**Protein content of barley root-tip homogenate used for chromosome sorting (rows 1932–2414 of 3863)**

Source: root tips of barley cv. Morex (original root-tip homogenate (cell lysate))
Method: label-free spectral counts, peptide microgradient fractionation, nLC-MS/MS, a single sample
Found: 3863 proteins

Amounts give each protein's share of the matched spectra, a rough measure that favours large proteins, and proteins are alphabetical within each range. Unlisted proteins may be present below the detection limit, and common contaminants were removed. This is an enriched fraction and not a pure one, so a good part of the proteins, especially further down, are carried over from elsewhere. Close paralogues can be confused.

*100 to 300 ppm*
gene or accession	protein name
A0A287DXY4	Chorismate synthase
A0A287E0W7	NTF2 domain-containing protein
A0A287E4G6	Pyr_redox_2 domain-containing protein
A0A287E4H3	Pyr_redox_2 domain-containing protein
A0A287E4H9	Pyr_redox_2 domain-containing protein
A0A287E4I4	Pyr_redox_2 domain-containing protein
A0A287E4I9	Pyr_redox_2 domain-containing protein
A0A287ES85	Histone domain-containing protein
A0A287ES90	Histone H3
A0A287ES99	Histone H3
A0A287EW51	Histone H3
A0A287EZR6	FACT complex subunit SSRP1
A0A287EZU1	FACT complex subunit SSRP1
A0A287FSM7	Histone domain-containing protein
A0A287FSP8	Histone H3
A0A287FWV2	Uncharacterized protein
A0A287FWX2	Uncharacterized protein
A0A287G5N8	PWWP domain-containing protein
A0A287G5P1	PWWP domain-containing protein
A0A287G5P2	PWWP domain-containing protein
A0A287G5Q1	PWWP domain-containing protein
A0A287G656	Uncharacterized protein
A0A287G664	Uncharacterized protein
A0A287G8Q8	Histone domain-containing protein
A0A287GA42	Phosphotransferase
A0A287GV57	Uncharacterized protein
A0A287H4V7	Dirigent protein
A0A287H517	Dirigent protein
A0A287H538	Dirigent protein
A0A287HRP7	LRRNT_2 domain-containing protein
A0A287HUA7	Uncharacterized protein
A0A287IG72	Histone domain-containing protein
A0A287IGA6	Histone domain-containing protein
A0A287IIX2	Oxidored_FMN domain-containing protein
A0A287IIX9	Oxidored_FMN domain-containing protein
A0A287IIY2	Oxidored_FMN domain-containing protein
A0A287IIZ4	Oxidored_FMN domain-containing protein
A0A287IJ23	Oxidored_FMN domain-containing protein
A0A287IJ27	Oxidored_FMN domain-containing protein
A0A287IJ30	Oxidored_FMN domain-containing protein
A0A287IJ32	Oxidored_FMN domain-containing protein
A0A287IJ35	Oxidored_FMN domain-containing protein
A0A287IJ43	Oxidored_FMN domain-containing protein
A0A287INN6	Uncharacterized protein
A0A287INP0	Uncharacterized protein
A0A287INP1	Uncharacterized protein
A0A287INQ0	Uncharacterized protein
A0A287INW2	Uncharacterized protein
A0A287IP71	Uncharacterized protein
A0A287IP79	Uncharacterized protein
A0A287IPB2	Uncharacterized protein
A0A287IT63	Polyadenylate-binding protein
A0A287ITA6	Polyadenylate-binding protein
A0A287IW56	Histone H3
A0A287JNB1	Dihydroorotate dehydrogenase (quinone) mitochondrial
A0A287JNG1	Dihydroorotate dehydrogenase (quinone) mitochondrial
A0A287JNH1	Dihydroorotate dehydrogenase (quinone) mitochondrial
A0A287JNL0	Dihydroorotate dehydrogenase (quinone) mitochondrial
A0A287JNP4	Dihydroorotate dehydrogenase (quinone) mitochondrial
A0A287KHS9	TPR_REGION domain-containing protein
A0A287KHT0	TPR_REGION domain-containing protein
A0A287KS58	Peroxidase
A0A287KZI5	Ubiquitin carboxyl-terminal hydrolase
A0A287KZI6	Ubiquitin carboxyl-terminal hydrolase
A0A287KZI7	Ubiquitin carboxyl-terminal hydrolase
A0A287L214	PNP_UDP_1 domain-containing protein
A0A287L217	PNP_UDP_1 domain-containing protein
A0A287L247	PNP_UDP_1 domain-containing protein
A0A287LHD4	Uncharacterized protein
A0A287LHD8	Oxidored_q6 domain-containing protein
A0A287LHF1	Oxidored_q6 domain-containing protein
A0A287LHF6	Uncharacterized protein
A0A287LZW0	Histone H3
A0A287M205	Uncharacterized protein
A0A287M214	Uncharacterized protein
A0A287M216	Uncharacterized protein
A0A287M3G3	Uncharacterized protein
A0A287M3G8	Uncharacterized protein
A0A287M761	Uncharacterized protein
A0A287NP07	U2 snRNP auxiliary factor large subunit
A0A287NP12	U2 snRNP auxiliary factor large subunit
A0A287NP19	U2 snRNP auxiliary factor large subunit
A0A287NP32	U2 snRNP auxiliary factor large subunit
A0A287NP36	U2 snRNP auxiliary factor large subunit
A0A287NP41	U2 snRNP auxiliary factor large subunit
A0A287NP92	U2 snRNP auxiliary factor large subunit
A0A287NP96	U2 snRNP auxiliary factor large subunit
A0A287NPB3	U2 snRNP auxiliary factor large subunit
A0A287NPD1	U2 snRNP auxiliary factor large subunit
A0A287NPE0	U2 snRNP auxiliary factor large subunit
A0A287NPF8	U2 snRNP auxiliary factor large subunit
A0A287NPG5	U2 snRNP auxiliary factor large subunit
A0A287NPH0	U2 snRNP auxiliary factor large subunit
A0A287NPI3	U2 snRNP auxiliary factor large subunit
A0A287NPI8	U2 snRNP auxiliary factor large subunit
A0A287NTX1	U2 snRNP auxiliary factor large subunit
A0A287NTX9	U2 snRNP auxiliary factor large subunit
A0A287NTZ2	U2 snRNP auxiliary factor large subunit
A0A287NU88	Uncharacterized protein
A0A287NUP0	Uncharacterized protein
A0A287NUQ5	U2 snRNP auxiliary factor large subunit
A0A287P8T1	VOC domain-containing protein
A0A287P9B4	RRM domain-containing protein
A0A287PF97	Uncharacterized protein
A0A287PFD2	Uncharacterized protein
A0A287PH08	Histone domain-containing protein
A0A287PMG9	Histone H3
A0A287QB46	Uncharacterized protein
A0A287QB89	Uncharacterized protein
A0A287QBH6	Uncharacterized protein
A0A287QBT0	Uncharacterized protein
A0A287QCE8	Uncharacterized protein
A0A287QCL0	Uncharacterized protein
A0A287QE30	UBIQUITIN_CONJUGAT_2 domain-containing protein
A0A287RFD6	H15 domain-containing protein
A0A287RUV4	NTF2 domain-containing protein
A0A287TBM6	Uncharacterized protein
A0A287TBN9	Uncharacterized protein
A0A287TBV6	Uncharacterized protein
A0A287TBW4	Uncharacterized protein
A0A287TDK1	Aconitase domain-containing protein
A0A287TDV8	Aconitase domain-containing protein
A0A287TJE9	SF3b1 domain-containing protein
A0A287TKB7	Orn_Arg_deC_N domain-containing protein
A0A287TKM2	Orn_Arg_deC_N domain-containing protein
A0A287TQT4	Histone domain-containing protein
A0A287TQX2	Histone domain-containing protein
A0A287TR47	Histone domain-containing protein
A0A287TSX8	Histone domain-containing protein
A0A287U373	PHB domain-containing protein
A0A287UC20	Uncharacterized protein
A0A287VG49	Uncharacterized protein
A0A287VI08	Uncharacterized protein
A0A287VI98	Uncharacterized protein
A0A287VKJ0	NAD(P)-bd_dom domain-containing protein
A0A287VKJ2	NAD(P)-bd_dom domain-containing protein
A0A287VKW3	NAD(P)-bd_dom domain-containing protein
A0A287VM33	Uncharacterized protein
A0A287VM40	Uncharacterized protein
A0A287VM50	Uncharacterized protein
A0A287VMJ2	Uncharacterized protein
A0A287VNG0	Histone H3
A0A287VNH8	Histone domain-containing protein
A0A287VZ69	Histone H3
A0A287W004	Histone domain-containing protein
A0A287WJQ3	Uncharacterized protein
A0A287WK03	Uncharacterized protein
A0A287WVK1	Tryptophan synthase
A0A287WVK2	Tryptophan synthase
A0A287X1J6	Histone domain-containing protein
A0A287X212	Uncharacterized protein
F2D293	Predicted protein
LOC123396104	Predicted protein
LOC123401091	Predicted protein
LOC123401299	Pentacotripeptide-repeat region of PRORP domain-containing protein
LOC123402611	Predicted protein
LOC123407427	Predicted protein
LOC123410219	Acid phosphatase
LOC123427125	FACT complex subunit SSRP1
LOC123431454	VWFA domain-containing protein
LOC123443726	Ubiquitin carboxyl-terminal hydrolase
LOC123444947	Uncharacterized protein
LOC123445361	Predicted protein
LOC123448306	U2 snRNP auxiliary factor large subunit
LOC123449125	Chorismate synthase
LOC123453090	Predicted protein
M0W7S2	LRRNT_2 domain-containing protein
M0WDZ2	Uncharacterized protein
M0WQE8	Proteasome subunit beta
M0XLU3	Tryptophan synthase
M0Y941	Chorismate synthase
M0YBN0	U2 snRNP auxiliary factor large subunit
M0YEK3	AA_TRNA_LIGASE_II_ALA domain-containing protein
M0YLG3	Uncharacterized protein
OPR2	12-oxophytodienoic acid reductase 2

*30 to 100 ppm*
gene or accession	name
259I16.6	Uncharacterized protein 259I16.6
A0A287DXW1	Uncharacterized protein
A0A287DXW7	Uncharacterized protein
A0A287DXX3	Uncharacterized protein
A0A287DXX4	Uncharacterized protein
A0A287DXX8	Uncharacterized protein
A0A287DXY5	Uncharacterized protein
A0A287DY05	Uncharacterized protein
A0A287DY06	Uncharacterized protein
A0A287DY10	Uncharacterized protein
A0A287DY14	Uncharacterized protein
A0A287EAM8	AAA domain-containing protein
A0A287ECC4	ATP-dependent DNA helicase 2 subunit KU80
A0A287ECE1	ATP-dependent DNA helicase 2 subunit KU80
A0A287ECG6	ATP-dependent DNA helicase 2 subunit KU80
A0A287ECH4	ATP-dependent DNA helicase 2 subunit KU80
A0A287ECH7	ATP-dependent DNA helicase 2 subunit KU80
A0A287ECH9	ATP-dependent DNA helicase 2 subunit KU80
A0A287EPB6	Uncharacterized protein
A0A287EPB7	Uncharacterized protein
A0A287EPD2	Uncharacterized protein
A0A287EPD8	Uncharacterized protein
A0A287EPE2	Uncharacterized protein
A0A287EPH0	Uncharacterized protein
A0A287EPI8	Uncharacterized protein
A0A287EVF1	AA_TRNA_LIGASE_II domain-containing protein
A0A287EVF6	AA_TRNA_LIGASE_II domain-containing protein
A0A287F0C4	Proteasome subunit beta
A0A287F0D6	Proteasome subunit beta
A0A287F3Q2	Uncharacterized protein
A0A287F838	Cyanate hydratase
A0A287FF12	Uncharacterized protein
A0A287FF16	Uncharacterized protein
A0A287FF18	Uncharacterized protein
A0A287FF22	Uncharacterized protein
A0A287FF24	Uncharacterized protein
A0A287G6R8	AAA domain-containing protein
A0A287G6S1	AAA domain-containing protein
A0A287G6S2	AAA domain-containing protein
A0A287G6S3	AAA domain-containing protein
A0A287G6S7	AAA domain-containing protein
A0A287G6T8	AAA domain-containing protein
A0A287G9H9	Uncharacterized protein
A0A287GE48	Uncharacterized protein
A0A287GLR1	GB1/RHD3-type G domain-containing protein
A0A287GLR7	GB1/RHD3-type G domain-containing protein
A0A287GLX6	Uncharacterized protein
A0A287GLZ4	FAS1 domain-containing protein
A0A287GP95	Malate dehydrogenase
A0A287GPA0	Malate dehydrogenase
A0A287GPC3	Malate dehydrogenase
A0A287GPD3	Malate dehydrogenase
A0A287GPD9	Malate dehydrogenase
A0A287GPF4	Malate dehydrogenase
A0A287GTH7	CPSF_A domain-containing protein
A0A287GTK3	CPSF_A domain-containing protein
A0A287GTK5	CPSF_A domain-containing protein
A0A287GVL3	Uncharacterized protein
A0A287GVN0	Uncharacterized protein
A0A287GWJ3	Uncharacterized protein
A0A287GYU5	Stress-response A/B barrel domain-containing protein
A0A287H3X3	L-lactate dehydrogenase
A0A287H6S9	CP-type G domain-containing protein
A0A287HRA2	Uncharacterized protein
A0A287HRA7	Uncharacterized protein
A0A287HRC7	Uncharacterized protein
A0A287HRD2	Uncharacterized protein
A0A287HRK3	Uncharacterized protein
A0A287HRM0	Uncharacterized protein
A0A287HRM8	Uncharacterized protein
A0A287HRN0	Uncharacterized protein
A0A287HRN1	Uncharacterized protein
A0A287HRN3	Uncharacterized protein
A0A287HRN4	Uncharacterized protein
A0A287HRP8	Uncharacterized protein
A0A287HSB0	SEC7 domain-containing protein
A0A287HSB4	SEC7 domain-containing protein
A0A287HSM9	SEC7 domain-containing protein
A0A287HSP0	SEC7 domain-containing protein
A0A287HTW2	NTF2 domain-containing protein
A0A287I9G2	L51_S25_CI-B8 domain-containing protein
A0A287I9G6	L51_S25_CI-B8 domain-containing protein
A0A287IBT5	Uncharacterized protein
A0A287JJB6	Uncharacterized protein
A0A287JJJ0	Uncharacterized protein
A0A287JJM0	Uncharacterized protein
A0A287JNP5	Anamorsin homolog
A0A287JNU1	Anamorsin homolog
A0A287JRB6	Phosphomannomutase
A0A287JRD5	Phosphomannomutase
A0A287JZJ9	WD_REPEATS_REGION domain-containing protein
A0A287JZK5	WD_REPEATS_REGION domain-containing protein
A0A287K336	Uncharacterized protein
A0A287K348	Uncharacterized protein
A0A287K369	Uncharacterized protein
A0A287KHA5	Uncharacterized protein
A0A287KHA7	Uncharacterized protein
A0A287KV00	PPR_long domain-containing protein
A0A287L1U7	Uncharacterized protein
A0A287LJ94	ATP-dependent 6-phosphofructokinase
A0A287LJB8	ATP-dependent 6-phosphofructokinase
A0A287LJC1	ATP-dependent 6-phosphofructokinase
A0A287MBI6	AP-4 complex subunit epsilon
A0A287MDR1	DEK_C domain-containing protein
A0A287MKT2	Pyrroline-5-carboxylate reductase
A0A287MPK1	Uncharacterized protein
A0A287MTX8	Uncharacterized protein
A0A287MTZ1	Uncharacterized protein
A0A287NE99	Aldehyde dehydrogenase
A0A287NEQ4	Aldehyde dehydrogenase
A0A287NQC8	14_3_3 domain-containing protein
A0A287NQD3	14_3_3 domain-containing protein
A0A287NQD5	14_3_3 domain-containing protein
A0A287NQD9	14_3_3 domain-containing protein
A0A287NQE0	14_3_3 domain-containing protein
A0A287NQN9	14_3_3 domain-containing protein
A0A287NQR0	14_3_3 domain-containing protein
A0A287NR04	14_3_3 domain-containing protein
A0A287NR10	14_3_3 domain-containing protein
A0A287NYX4	Uncharacterized protein
A0A287NZX7	Uncharacterized protein
A0A287P2M4	Uncharacterized protein
A0A287P5H8	RanBD1 domain-containing protein
A0A287P9Z0	tRNA (guanine(26)-N(2))-dimethyltransferase
A0A287P9Z4	tRNA (guanine(26)-N(2))-dimethyltransferase
A0A287PBH0	V-type proton ATPase subunit a
A0A287PBV3	V-type proton ATPase subunit a
A0A287PCJ8	V-type proton ATPase subunit a
A0A287PE35	Coatomer subunit gamma
A0A287PLR5	FAD_binding_3 domain-containing protein
A0A287PLS0	FAD_binding_3 domain-containing protein
A0A287PM26	FAD_binding_3 domain-containing protein
A0A287PMA3	Uncharacterized protein
A0A287PMW9	FAD_binding_3 domain-containing protein
A0A287PRK3	Uncharacterized protein
A0A287PV37	Uncharacterized protein
A0A287PW08	Uncharacterized protein
A0A287QRB8	B5 domain-containing protein
A0A287QRM1	B5 domain-containing protein
A0A287QRN3	B5 domain-containing protein
A0A287QRS8	B5 domain-containing protein
A0A287QRT8	B5 domain-containing protein
A0A287QSV5	Uncharacterized protein
A0A287QSV9	Uncharacterized protein
A0A287QSX4	Uncharacterized protein
A0A287QSX7	Uncharacterized protein
A0A287QT65	Uncharacterized protein
A0A287QT69	Uncharacterized protein
A0A287QT94	Uncharacterized protein
A0A287QTB3	Uncharacterized protein
A0A287QTC9	Uncharacterized protein
A0A287QTE3	Uncharacterized protein
A0A287QYU4	Signal recognition particle subunit SRP68
A0A287QYW5	Signal recognition particle subunit SRP68
A0A287R455	Glutamine amidotransferase type-1 domain-containing protein
A0A287S9G2	Pyruvate dehydrogenase E1 component subunit beta
A0A287S9G7	Pyruvate dehydrogenase E1 component subunit beta
A0A287S9L1	Pyruvate dehydrogenase E1 component subunit beta
A0A287S9N1	Pyruvate dehydrogenase E1 component subunit beta
A0A287S9P2	Pyruvate dehydrogenase E1 component subunit beta
A0A287SBG6	Uncharacterized protein
A0A287SS27	ADF-H domain-containing protein
A0A287T0X1	Arf-GAP domain-containing protein
A0A287T119	Arf-GAP domain-containing protein
A0A287TEH8	TPR_REGION domain-containing protein
A0A287TH11	Uncharacterized protein
A0A287TH39	Uncharacterized protein
A0A287THY1	Aha1_N domain-containing protein
A0A287THZ8	Aha1_N domain-containing protein
A0A287TIC3	Aha1_N domain-containing protein
A0A287UF81	Glutathione peroxidase
A0A287UHL5	M20_dimer domain-containing protein
A0A287UHP9	M20_dimer domain-containing protein
A0A287UHR2	M20_dimer domain-containing protein
A0A287UHR7	Uncharacterized protein
A0A287UIE0	AAA domain-containing protein
A0A287UJD3	Uncharacterized protein
A0A287UJE5	Uncharacterized protein
A0A287UJU6	Uncharacterized protein
A0A287UJV5	Uncharacterized protein
A0A287UKW1	Uncharacterized protein
A0A287UR54	Uncharacterized protein
A0A287URK3	Uncharacterized protein
A0A287UU55	AAA domain-containing protein
A0A287UVZ2	Uncharacterized protein
A0A287UVZ3	Uncharacterized protein
A0A287UVZ6	Uncharacterized protein
A0A287UVZ7	Uncharacterized protein
A0A287UVZ8	Uncharacterized protein
A0A287UW02	Uncharacterized protein
A0A287UW15	AA_TRNA_LIGASE_II domain-containing protein
A0A287UW17	AA_TRNA_LIGASE_II domain-containing protein
A0A287UW40	Uncharacterized protein
A0A287UW51	Uncharacterized protein
A0A287UWH4	Uncharacterized protein
A0A287UZW6	Nudix hydrolase domain-containing protein
A0A287UZZ0	Nudix hydrolase domain-containing protein
A0A287V5H8	Acetyl-coenzyme A synthetase
A0A287V5P7	Acetyl-coenzyme A synthetase
A0A287VIR8	Uncharacterized protein
A0A287VIS3	Uncharacterized protein
A0A287VIS5	Uncharacterized protein
A0A287VIU0	Uncharacterized protein
A0A287VIV3	Uncharacterized protein
A0A287VJ44	Uncharacterized protein
A0A287VKJ9	NAD(P)-bd_dom domain-containing protein
A0A287VN80	Uncharacterized protein
A0A287VNA1	Uncharacterized protein
A0A287VNB6	Uncharacterized protein
A0A287VNC2	Uncharacterized protein
A0A287VNP5	Uncharacterized protein
A0A287VNQ0	Uncharacterized protein
A0A287W7J8	Uncharacterized protein
A0A287WDL0	Uncharacterized protein
A0A287WDR4	NmrA domain-containing protein
A0A287WE43	NmrA domain-containing protein
A0A287WLF1	PKS_ER domain-containing protein
A0A287WLN9	PKS_ER domain-containing protein
A0A287WLV1	Proteasome subunit alpha type
A0A287WWA1	Aha1_N domain-containing protein
A0A287X1D2	Uncharacterized protein
A0A287X1N0	Uncharacterized protein
A0A287X1N7	Uncharacterized protein
A0A287X3X1	Elongation factor G mitochondrial
A0A287X3X7	Elongation factor G mitochondrial
A0A287X3Z3	Elongation factor G mitochondrial
A0A287X3Z8	Elongation factor G mitochondrial
A0A287X432	Elongation factor G mitochondrial
A0A287X480	Elongation factor G mitochondrial
A0A287X4B2	Elongation factor G mitochondrial
A0A287X5S9	Uncharacterized protein
A0A287X5X5	Uncharacterized protein
A0A287X610	Uncharacterized protein
A0A287X615	Uncharacterized protein
A0A287X787	Uncharacterized protein
A0A287X798	Uncharacterized protein
A0A287X7C6	Uncharacterized protein
A0A287X905	Uncharacterized protein
A0A287X910	Ribosomal protein
A0A287X924	Uncharacterized protein
A0A287X957	Uncharacterized protein
A0A287X969	Uncharacterized protein
A0A287X993	Uncharacterized protein
A0A287X998	Ribosomal protein
A0A287X9G9	Uncharacterized protein
A0A287XUC5	Epimerase domain-containing protein
A0A287XZK1	Clathrin light chain
A0A287XZR9	Clathrin light chain
A0A287XZU3	Clathrin light chain
A0A287XZY7	Clathrin light chain
A0A287Y058	4-hydroxy-4-methyl-2-oxoglutarate aldolase
A0A287Y0K5	4-hydroxy-4-methyl-2-oxoglutarate aldolase
CYN	Cyanate hydratase
F2CQN1	Predicted protein
LOC123401074	Acetyl-coenzyme A synthetase
LOC123401469	Glutathione peroxidase
LOC123401774	serine--tRNA ligase
LOC123401909	Predicted protein
LOC123402152	ribose-phosphate diphosphokinase
LOC123403690	Soluble inorganic pyrophosphatase
LOC123404681	W2 domain-containing protein
LOC123406275	Predicted protein
LOC123407404	Ubiquitin receptor RAD23
LOC123407500	Proteasome subunit alpha type
LOC123407681	Predicted protein
LOC123410203	GDP-L-fucose synthase
LOC123410661	4-hydroxy-4-methyl-2-oxoglutarate aldolase
LOC123411823	Predicted protein
LOC123413408	Elongation factor G mitochondrial
LOC123426156	Thioredoxin
LOC123443703	Predicted protein
LOC123443826	Predicted protein
LOC123444266	Predicted protein
LOC123445483	Pyrroline-5-carboxylate reductase
LOC123445588	Splicing factor 3A subunit 1
LOC123445735	Soluble inorganic pyrophosphatase
LOC123446762	Predicted protein
LOC123446972	Predicted protein
LOC123447931	Aldehyde dehydrogenase
LOC123448376	Predicted protein
LOC123448483	plant cystathionine gamma-synthase
LOC123449208	Transmembrane 9 superfamily member
LOC123449488	RNA helicase
LOC123452368	Signal recognition particle subunit SRP68
LOC123452521	Predicted protein
LOC123453039	Predicted protein
M0V6I3	ATP-dependent 6-phosphofructokinase
M0V709	Uncharacterized protein
M0VLU4	PPR_long domain-containing protein
M0VU56	WD_REPEATS_REGION domain-containing protein
M0WDK8	ATP-dependent DNA helicase 2 subunit KU80
M0WRA3	Adenylosuccinate lyase
M0WT35	Clathrin light chain
M0WYN7	PCI domain-containing protein
M0X4B1	Elongation factor G mitochondrial
M0XC79	Uncharacterized protein
M0XC90	RRM domain-containing protein
M0XJP5	NAD(P)-bd_dom domain-containing protein
M0XSD4	RanBD1 domain-containing protein
M0XT99	L-lactate dehydrogenase
M0XW33	Uncharacterized protein
M0Y7B9	Uncharacterized protein
M0YB06	4-hydroxy-4-methyl-2-oxoglutarate aldolase
M0YB07	4-hydroxy-4-methyl-2-oxoglutarate aldolase
M0Z170	Glutamine amidotransferase type-1 domain-containing protein
M0Z1F6	Stress-response A/B barrel domain-containing protein
M0Z5T8	Uncharacterized protein
PFK	ATP-dependent 6-phosphofructokinase